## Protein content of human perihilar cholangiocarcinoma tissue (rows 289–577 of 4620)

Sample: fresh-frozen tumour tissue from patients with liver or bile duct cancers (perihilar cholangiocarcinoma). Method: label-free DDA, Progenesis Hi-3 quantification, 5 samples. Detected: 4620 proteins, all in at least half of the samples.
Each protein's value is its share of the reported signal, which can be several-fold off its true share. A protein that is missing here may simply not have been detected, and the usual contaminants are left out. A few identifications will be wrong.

Integrin alpha-2 (ITGA2) [P17301]: 0.066%; Cytochrome b-c1 complex subunit Rieske, mitochondrial (UQCRFS1) [P47985]: 0.066%; Mitochondrial carrier homolog 2 (MTCH2) [Q9Y6C9]: 0.065%; Dihydrolipoyllysine-residue acetyltransferase component of pyruvate dehydrogenase complex, mitochondrial (DLAT) [P10515]: 0.065%; Talin-1 (TLN1) [Q9Y490]: 0.065%; Ectonucleoside triphosphate diphosphohydrolase 1 (ENTPD1) [P49961]: 0.065%; Junction plakoglobin (JUP) [P14923]: 0.065%; 14-3-3 protein epsilon (YWHAE) [P62258]: 0.065%; Large ribosomal subunit protein eL22 (RPL22) [P35268]: 0.065%; Lamin-B1 (LMNB1) [P20700]: 0.064%; Peroxiredoxin-like 2A (PRXL2A) [Q9BRX8]: 0.064%; Tricarboxylate transport protein, mitochondrial (SLC25A1) [P53007]: 0.064%.
Transitional endoplasmic reticulum ATPase (VCP) [P55072]: 0.064%; Apoptosis-inducing factor 1, mitochondrial (AIFM1) [O95831]: 0.064%; Guanine nucleotide-binding protein G(I)/G(S)/G(O) subunit gamma-12 (GNG12) [Q9UBI6]: 0.064%; Macrophage-capping protein (CAPG) [P40121]: 0.064%; Large ribosomal subunit protein uL11 (RPL12) [P30050]: 0.063%; Ceramide synthase 2 (CERS2) [Q96G23]: 0.063%; Myosin regulatory light chain 12B (MYL12B) [O14950]: 0.063%; Small ribosomal subunit protein eS19 (RPS19) [P39019]: 0.063%; Elongation factor 2 (EEF2) [P13639]: 0.063%; Heterogeneous nuclear ribonucleoprotein A1 (HNRNPA1) [P09651]: 0.063%; Transmembrane protein 205 (TMEM205) [Q6UW68]: 0.063%; Small ribosomal subunit protein RACK1 (RACK1) [P63244]: 0.063%.
Ras-related protein Rab-11B (RAB11B) [Q15907]: 0.063%; Small ribosomal subunit protein uS5 (RPS2) [P15880]: 0.062%; Splicing factor, proline- and glutamine-rich (SFPQ) [P23246]: 0.062%; Protein ERGIC-53 (LMAN1) [P49257]: 0.062%; Non-POU domain-containing octamer-binding protein (NONO) [Q15233]: 0.062%; Complement component 1 Q subcomponent-binding protein, mitochondrial (C1QBP) [Q07021]: 0.062%; Heterogeneous nuclear ribonucleoproteins C1/C2 (HNRNPC) [P07910]: 0.062%; Protein S100-A6 (S100A6) [P06703]: 0.062%; Creatine kinase U-type, mitochondrial (CKMT1A) [P12532]: 0.062%; Extended synaptotagmin-1 (ESYT1) [Q9BSJ8]: 0.062%; Integrin alpha-1 (ITGA1) [P56199]: 0.062%; NADH-cytochrome b5 reductase 1 (CYB5R1) [Q9UHQ9]: 0.061%.
Galectin-3-binding protein (LGALS3BP) [Q08380]: 0.061%; Ferritin light chain (FTL) [P02792]: 0.061%; Rho GDP-dissociation inhibitor 1 (ARHGDIA) [P52565]: 0.061%; Integrin beta-4 (ITGB4) [P16144]: 0.06%; Serine/arginine-rich splicing factor 3 (SRSF3) [P84103]: 0.06%; Elongation factor 1-alpha 1 (EEF1A1) [P68104]: 0.06%; ATP synthase F(0) complex subunit g, mitochondrial (ATP5MG) [O75964]: 0.06%; Histone H1.5 (H1-5) [P16401]: 0.059%; ADP/ATP translocase 1 (SLC25A4) [P12235]: 0.059%; Guanine nucleotide-binding protein G(I)/G(S)/G(T) subunit beta-1 (GNB1) [P62873]: 0.059%; Glutathione peroxidase 3 (GPX3) [P22352]: 0.059%; Polypyrimidine tract-binding protein 1 (PTBP1) [P26599]: 0.059%.
Large ribosomal subunit protein uL4 (RPL4) [P36578]: 0.059%; Protein FAM3C (FAM3C) [Q92520]: 0.059%; Electrogenic aspartate/glutamate antiporter SLC25A13, mitochondrial (SLC25A13) [Q9UJS0]: 0.059%; Metaxin-2 (MTX2) [O75431]: 0.058%; Ras-related protein Rab-2A (RAB2A) [P61019]: 0.058%; 3-ketoacyl-CoA thiolase, mitochondrial (ACAA2) [P42765]: 0.057%; Protein NipSnap homolog 1 (NIPSNAP1) [Q9BPW8]: 0.057%; NAD(P) transhydrogenase, mitochondrial (NNT) [Q13423]: 0.057%; Histone H1.0 (H1-0) [P07305]: 0.057%; X-ray repair cross-complementing protein 6 (XRCC6) [P12956]: 0.057%; Nucleolin (NCL) [P19338]: 0.056%; Heterogeneous nuclear ribonucleoprotein L (HNRNPL) [P14866]: 0.056%.
Delta(3,5)-Delta(2,4)-dienoyl-CoA isomerase, mitochondrial (ECH1) [Q13011]: 0.056%; Staphylococcal nuclease domain-containing protein 1 (SND1) [Q7KZF4]: 0.056%; Dolichyl-diphosphooligosaccharide--protein glycosyltransferase subunit STT3A (STT3A) [P46977]: 0.056%; Guanine nucleotide-binding protein G(i) subunit alpha-3 (GNAI3) [P08754]: 0.055%; Large ribosomal subunit protein eL15 (RPL15) [P61313]: 0.055%; Heterogeneous nuclear ribonucleoprotein D0 (HNRNPD) [Q14103]: 0.055%; NADH-ubiquinone oxidoreductase 75 kDa subunit, mitochondrial (NDUFS1) [P28331]: 0.055%; Large ribosomal subunit protein uL15 (RPL27A) [P46776]: 0.055%; Elongation factor 1-beta (EEF1B2) [P24534]: 0.055%; Heterogeneous nuclear ribonucleoprotein U (HNRNPU) [Q00839]: 0.055%; Caveolae-associated protein 1 (CAVIN1) [Q6NZI2]: 0.055%; Integrin alpha-6 (ITGA6) [P23229]: 0.054%.
Large ribosomal subunit protein eL14 (RPL14) [P50914]: 0.054%; Epithelial cell adhesion molecule (EPCAM) [P16422]: 0.054%; Prostacyclin synthase (PTGIS) [Q16647]: 0.054%; Spectrin beta chain, non-erythrocytic 1 (SPTBN1) [Q01082]: 0.054%; Histone H2A type 2-A (H2AC18) [Q6FI13]: 0.054%; ATP-dependent RNA helicase A (DHX9) [Q08211]: 0.054%; Cation-dependent mannose-6-phosphate receptor (M6PR) [P20645]: 0.054%; Cytochrome c oxidase subunit NDUFA4 (NDUFA4) [O00483]: 0.054%; Protein MAL2 (MAL2) [Q969L2]: 0.054%; Large ribosomal subunit protein uL13 (RPL13A) [P40429]: 0.053%; Large ribosomal subunit protein uL1 (RPL10A) [P62906]: 0.053%; Programmed cell death protein 6 (PDCD6) [O75340]: 0.053%.
Coatomer subunit alpha (COPA) [P53621]: 0.053%; Large ribosomal subunit protein uL23 (RPL23A) [P62750]: 0.053%; Protein transport protein Sec61 subunit alpha isoform 1 (SEC61A1) [P61619]: 0.053%; Mitochondrial import receptor subunit TOM70 (TOMM70) [O94826]: 0.053%; Transmembrane 9 superfamily member 2 (TM9SF2) [Q99805]: 0.053%; Heterochromatin protein 1-binding protein 3 (HP1BP3) [Q5SSJ5]: 0.053%; Phosphatidylethanolamine-binding protein 1 (PEBP1) [P30086]: 0.052%; Integrin alpha-M (ITGAM) [P11215]: 0.052%; Elongation factor 1-gamma (EEF1G) [P26641]: 0.052%; Signal peptidase complex subunit 2 (SPCS2) [Q15005]: 0.052%; Large ribosomal subunit protein eL8 (RPL7A) [P62424]: 0.051%; Tubulin alpha-1C chain (TUBA1C) [Q9BQE3]: 0.051%.
Actin-related protein 2/3 complex subunit 2 (ARPC2) [O15144]: 0.051%; Small ribosomal subunit protein uS13 (RPS18) [P62269]: 0.051%; Protein-glutamine gamma-glutamyltransferase 2 (TGM2) [P21980]: 0.051%; DnaJ homolog subfamily C member 11 (DNAJC11) [Q9NVH1]: 0.051%; Cytochrome b5 (CYB5A) [P00167]: 0.051%; Tumor protein D52 (TPD52) [P55327]: 0.051%; Alpha-soluble NSF attachment protein (NAPA) [P54920]: 0.05%; Thymosin beta-4 (TMSB4X) [P62328]: 0.05%; Heterogeneous nuclear ribonucleoprotein A3 (HNRNPA3) [P51991]: 0.05%; Actin-related protein 3 (ACTR3) [P61158]: 0.05%; Apolipoprotein C-III (APOC3) [P02656]: 0.05%; Aldehyde dehydrogenase 1A1 (ALDH1A1) [P00352]: 0.049%.
Vacuole membrane protein 1 (VMP1) [Q96GC9]: 0.049%; Lactadherin (MFGE8) [Q08431]: 0.049%; NADPH:adrenodoxin oxidoreductase, mitochondrial (FDXR) [P22570]: 0.049%; Small ribosomal subunit protein uS8 (RPS15A) [P62244]: 0.049%; Reticulocalbin-1 (RCN1) [Q15293]: 0.049%; Glucosidase 2 subunit beta (PRKCSH) [P14314]: 0.049%; Thiosulfate sulfurtransferase (TST) [Q16762]: 0.049%; Dehydrogenase/reductase SDR family member 7 (DHRS7) [Q9Y394]: 0.049%; Ras-related protein Rab-14 (RAB14) [P61106]: 0.049%; MICOS complex subunit MIC26 (APOO) [Q9BUR5]: 0.048%; Thioredoxin (TXN) [P10599]: 0.048%; Vesicle-associated membrane protein-associated protein B/C (VAPB) [O95292]: 0.048%.
Small ribosomal subunit protein eS7 (RPS7) [P62081]: 0.048%; B-cell receptor-associated protein 31 (BCAP31) [P51572]: 0.048%; HLA class II histocompatibility antigen, DRB1 beta chain (HLA-DRB1) [P01911]: 0.048%; Apolipoprotein D (APOD) [P05090]: 0.048%; Cadherin-1 (CDH1) [P12830]: 0.048%; Chloride intracellular channel protein 1 (CLIC1) [O00299]: 0.047%; Myosin regulatory light polypeptide 9 (MYL9) [P24844]: 0.047%; Peroxiredoxin-5, mitochondrial (PRDX5) [P30044]: 0.047%; Fibrinogen beta chain (FGB) [P02675]: 0.047%; Small ribosomal subunit protein eS17 (RPS17) [P08708]: 0.047%; Vesicle-trafficking protein SEC22b (SEC22B) [O75396]: 0.047%; Small ribosomal subunit protein uS9 (RPS16) [P62249]: 0.046%.
Alpha-1-acid glycoprotein 1 (ORM1) [P02763]: 0.046%; Cytochrome c oxidase subunit 6A1, mitochondrial (COX6A1) [P12074]: 0.046%; Mitochondrial proton/calcium exchanger protein (LETM1) [O95202]: 0.046%; Large ribosomal subunit protein eL31 (RPL31) [P62899]: 0.046%; Macrophage migration inhibitory factor (MIF) [P14174]: 0.046%; BOS complex subunit NOMO2 (NOMO2) [Q5JPE7]: 0.046%; Electron transfer flavoprotein subunit alpha, mitochondrial (ETFA) [P13804]: 0.046%; Carnitine O-palmitoyltransferase 1, liver isoform (CPT1A) [P50416]: 0.046%; Apolipoprotein B-100 (APOB) [P04114]: 0.046%; Guanine nucleotide-binding protein subunit alpha-11 (GNA11) [P29992]: 0.045%; Thioredoxin domain-containing protein 5 (TXNDC5) [Q8NBS9]: 0.045%; Polypeptide N-acetylgalactosaminyltransferase 2 (GALNT2) [Q10471]: 0.045%.
Prothymosin alpha (PTMA) [P06454]: 0.045%; CAAX prenyl protease 1 homolog (ZMPSTE24) [O75844]: 0.045%; Isocitrate dehydrogenase [NADP] cytoplasmic (IDH1) [O75874]: 0.045%; ATP synthase F(0) complex subunit k, mitochondrial (ATP5MK) [Q96IX5]: 0.045%; NADH dehydrogenase [ubiquinone] 1 alpha subcomplex subunit 9, mitochondrial (NDUFA9) [Q16795]: 0.045%; Versican core protein (VCAN) [P13611]: 0.045%; Enoyl-CoA hydratase, mitochondrial (ECHS1) [P30084]: 0.045%; Histone H1.10 (H1-10) [Q92522]: 0.045%; Secretory carrier-associated membrane protein 2 (SCAMP2) [O15127]: 0.045%; Small ribosomal subunit protein eS6 (RPS6) [P62753]: 0.045%; NADH dehydrogenase [ubiquinone] 1 alpha subcomplex subunit 12 (NDUFA12) [Q9UI09]: 0.045%; Guanine nucleotide-binding protein G(s) subunit alpha isoforms XLas (GNAS) [Q5JWF2]: 0.045%.
Heterogeneous nuclear ribonucleoprotein H (HNRNPH1) [P31943]: 0.045%; Peroxiredoxin-4 (PRDX4) [Q13162]: 0.045%; Translocon-associated protein subunit gamma (SSR3) [Q9UNL2]: 0.045%; Decorin (DCN) [P07585]: 0.044%; X-ray repair cross-complementing protein 5 (XRCC5) [P13010]: 0.044%; Syntaxin-7 (STX7) [O15400]: 0.044%; Large ribosomal subunit protein eL33 (RPL35A) [P18077]: 0.044%; Sigma non-opioid intracellular receptor 1 (SIGMAR1) [Q99720]: 0.044%; Pyruvate carboxylase, mitochondrial (PC) [P11498]: 0.044%; Protein PML (PML) [P29590]: 0.044%; Cytochrome b-c1 complex subunit 9 (UQCR10) [Q9UDW1]: 0.044%; Hypoxia up-regulated protein 1 (HYOU1) [Q9Y4L1]: 0.043%.
Thiol S-methyltransferase TMT1A (TMT1A) [Q9H8H3]: 0.043%; Eukaryotic initiation factor 4A-I (EIF4A1) [P60842]: 0.043%; Very-long-chain (3R)-3-hydroxyacyl-CoA dehydratase 3 (HACD3) [Q9P035]: 0.043%; Serine/arginine-rich splicing factor 1 (SRSF1) [Q07955]: 0.043%; NADH dehydrogenase [ubiquinone] 1 beta subcomplex subunit 8, mitochondrial (NDUFB8) [O95169]: 0.043%; Fibrinogen gamma chain (FGG) [P02679]: 0.043%; Small ribosomal subunit protein eS1 (RPS3A) [P61247]: 0.043%; Catalase (CAT) [P04040]: 0.043%; CD63 antigen (CD63) [P08962]: 0.043%; Fibulin-5 (FBLN5) [Q9UBX5]: 0.043%; Liver carboxylesterase 1 (CES1) [P23141]: 0.042%; Coatomer subunit delta (ARCN1) [P48444]: 0.042%.
Small ribosomal subunit protein uS19 (RPS15) [P62841]: 0.042%; Transgelin (TAGLN) [Q01995]: 0.042%; Sorting and assembly machinery component 50 homolog (SAMM50) [Q9Y512]: 0.042%; UDP-glucuronosyltransferase 1A9 (UGT1A9) [O60656]: 0.042%; Large ribosomal subunit protein eL13 (RPL13) [P26373]: 0.042%; OCIA domain-containing protein 2 (OCIAD2) [Q56VL3]: 0.042%; Small ribosomal subunit protein eS10 (RPS10) [P46783]: 0.042%; Electrogenic aspartate/glutamate antiporter SLC25A12, mitochondrial (SLC25A12) [O75746]: 0.041%; PAT complex subunit CCDC47 (CCDC47) [Q96A33]: 0.041%; RNA-binding motif protein, X chromosome (RBMX) [P38159]: 0.041%; 14-3-3 protein beta/alpha (YWHAB) [P31946]: 0.041%; Hexokinase-1 (HK1) [P19367]: 0.041%.
Band 3 anion transport protein (SLC4A1) [P02730]: 0.041%; Ras GTPase-activating-like protein IQGAP1 (IQGAP1) [P46940]: 0.04%; 14-3-3 protein gamma (YWHAG) [P61981]: 0.04%; Inter-alpha-trypsin inhibitor heavy chain H1 (ITIH1) [P19827]: 0.04%; Collagen alpha-3(VI) chain (COL6A3) [P12111]: 0.04%; Dihydrolipoyllysine-residue succinyltransferase component of 2-oxoglutarate dehydrogenase complex, mitochondrial (DLST) [P36957]: 0.04%; Eukaryotic initiation factor 4A-II (EIF4A2) [Q14240]: 0.04%; Very-long-chain enoyl-CoA reductase (TECR) [Q9NZ01]: 0.04%; Sodium/potassium-transporting ATPase subunit beta-3 (ATP1B3) [P54709]: 0.04%; Peroxiredoxin-6 (PRDX6) [P30041]: 0.04%; Solute carrier family 2, facilitated glucose transporter member 1 (SLC2A1) [P11166]: 0.039%; Rho-related GTP-binding protein RhoG (RHOG) [P84095]: 0.039%.
Ribosome-binding protein 1 (RRBP1) [Q9P2E9]: 0.039%; Adenylate kinase 2, mitochondrial (AK2) [P54819]: 0.039%; Stomatin-like protein 2, mitochondrial (STOML2) [Q9UJZ1]: 0.039%; Prolyl 4-hydroxylase subunit alpha-1 (P4HA1) [P13674]: 0.039%; NADH dehydrogenase [ubiquinone] flavoprotein 1, mitochondrial (NDUFV1) [P49821]: 0.039%; T-complex protein 1 subunit epsilon (CCT5) [P48643]: 0.039%; Microsomal glutathione S-transferase 2 (MGST2) [Q99735]: 0.039%; Glutathione S-transferase kappa 1 (GSTK1) [Q9Y2Q3]: 0.039%; Quinone oxidoreductase (CRYZ) [Q08257]: 0.038%; Fibrinogen alpha chain (FGA) [P02671]: 0.038%; Complement C1q subcomponent subunit B (C1QB) [P02746]: 0.038%; Torsin-1A-interacting protein 1 (TOR1AIP1) [Q5JTV8]: 0.038%.
AP-2 complex subunit beta (AP2B1) [P63010]: 0.038%; Lamina-associated polypeptide 2, isoforms beta/gamma (TMPO) [P42167]: 0.038%; Elongation factor Tu, mitochondrial (TUFM) [P49411]: 0.038%; Tumor protein D54 (TPD52L2) [O43399]: 0.037%; Fibromodulin (FMOD) [Q06828]: 0.037%; Catechol O-methyltransferase (COMT) [P21964]: 0.037%; OCIA domain-containing protein 1 (OCIAD1) [Q9NX40]: 0.037%; Mitochondrial 2-oxoglutarate/malate carrier protein (SLC25A11) [Q02978]: 0.037%; Isocitrate dehydrogenase [NADP], mitochondrial (IDH2) [P48735]: 0.037%; Histidine-rich glycoprotein (HRG) [P04196]: 0.037%; Protein LYRIC (MTDH) [Q86UE4]: 0.036%; Thymosin beta-10 (TMSB10) [P63313]: 0.036%.
Thy-1 membrane glycoprotein (THY1) [P04216]: 0.036%; Myosin light polypeptide 6 (MYL6) [P60660]: 0.036%; Hemopexin (HPX) [P02790]: 0.036%; Dolichyl-diphosphooligosaccharide--protein glycosyltransferase subunit STT3B (STT3B) [Q8TCJ2]: 0.036%; Asporin (ASPN) [Q9BXN1]: 0.036%; CD44 antigen (CD44) [P16070]: 0.036%; Small ribosomal subunit protein eS12 (RPS12) [P25398]: 0.036%; Calpain-2 catalytic subunit (CAPN2) [P17655]: 0.036%; CD166 antigen (ALCAM) [Q13740]: 0.036%; Heterogeneous nuclear ribonucleoprotein D-like (HNRNPDL) [O14979]: 0.035%; Inter-alpha-trypsin inhibitor heavy chain H2 (ITIH2) [P19823]: 0.035%; MICOS complex subunit MIC13 (MICOS13) [Q5XKP0]: 0.035%.
RNA cytidine acetyltransferase (NAT10) [Q9H0A0]: 0.035%; Coagulation factor XIII A chain (F13A1) [P00488]: 0.035%; Large ribosomal subunit protein eL27 (RPL27) [P61353]: 0.035%; Laminin subunit alpha-5 (LAMA5) [O15230]: 0.035%; Endoplasmic reticulum resident protein 44 (ERP44) [Q9BS26]: 0.035%; Aconitate hydratase, mitochondrial (ACO2) [Q99798]: 0.035%; Zinc transporter SLC39A7 (SLC39A7) [Q92504]: 0.035%; Haptoglobin-related protein (HPR) [P00739]: 0.035%; Protein sel-1 homolog 1 (SEL1L) [Q9UBV2]: 0.035%; Ferroptosis suppressor protein 1 (AIFM2) [Q9BRQ8]: 0.034%; Ras-related protein Rab-18 (RAB18) [Q9NP72]: 0.034%; Heme oxygenase 2 (HMOX2) [P30519]: 0.034%.
Heterogeneous nuclear ribonucleoprotein M (HNRNPM) [P52272]: 0.034%; T-complex protein 1 subunit eta (CCT7) [Q99832]: 0.034%; NADH dehydrogenase [ubiquinone] flavoprotein 2, mitochondrial (NDUFV2) [P19404]: 0.034%; Catenin beta-1 (CTNNB1) [P35222]: 0.034%; Zinc fingers and homeoboxes protein 2 (ZHX2) [Q9Y6X8]: 0.034%; Stimulator of interferon genes protein (STING1) [Q86WV6]: 0.034%; Large ribosomal subunit protein bL12m (MRPL12) [P52815]: 0.034%; NADH dehydrogenase [ubiquinone] 1 alpha subcomplex subunit 10, mitochondrial (NDUFA10) [O95299]: 0.034%; Tumor-associated calcium signal transducer 2 (TACSTD2) [P09758]: 0.034%; Protein RER1 (RER1) [O15258]: 0.034%; Aspartate aminotransferase, mitochondrial (GOT2) [P00505]: 0.034%; CDGSH iron-sulfur domain-containing protein 1 (CISD1) [Q9NZ45]: 0.034%.
Laminin subunit beta-3 (LAMB3) [Q13751]: 0.033%; Hydroxyacyl-coenzyme A dehydrogenase, mitochondrial (HADH) [Q16836]: 0.033%; Transmembrane 9 superfamily member 4 (TM9SF4) [Q92544]: 0.033%; Endonuclease domain-containing 1 protein (ENDOD1) [O94919]: 0.033%; Translationally-controlled tumor protein (TPT1) [P13693]: 0.033%; DnaJ homolog subfamily B member 11 (DNAJB11) [Q9UBS4]: 0.033%; Reticulocalbin-2 (RCN2) [Q14257]: 0.033%; Integrin alpha-3 (ITGA3) [P26006]: 0.033%; DnaJ homolog subfamily C member 5 (DNAJC5) [Q9H3Z4]: 0.033%; Endoplasmic reticulum resident protein 29 (ERP29) [P30040]: 0.033%; Small COPII coat GTPase SAR1A (SAR1A) [Q9NR31]: 0.033%; Cytoplasmic dynein 1 heavy chain 1 (DYNC1H1) [Q14204]: 0.033%.
Receptor-type tyrosine-protein phosphatase C (PTPRC) [P08575]: 0.033%; Fumarate hydratase, mitochondrial (FH) [P07954]: 0.032%; Enhancer of rudimentary homolog (ERH) [P84090]: 0.032%; Small ribosomal subunit protein eS25 (RPS25) [P62851]: 0.032%; Coatomer subunit beta (COPB1) [P53618]: 0.032%; Laminin subunit gamma-1 (LAMC1) [P11047]: 0.032%; Alpha-2-macroglobulin (A2M) [P01023]: 0.032%; UTP--glucose-1-phosphate uridylyltransferase (UGP2) [Q16851]: 0.032%; Catenin delta-1 (CTNND1) [O60716]: 0.032%; Thrombospondin-2 (THBS2) [P35442]: 0.032%; Large ribosomal subunit protein eL24 (RPL24) [P83731]: 0.032%; Membrane-bound acylglycerophosphatidylinositol O-acyltransferase MBOAT7 (MBOAT7) [Q96N66]: 0.032%.
Protein SET (SET) [Q01105]: 0.032%.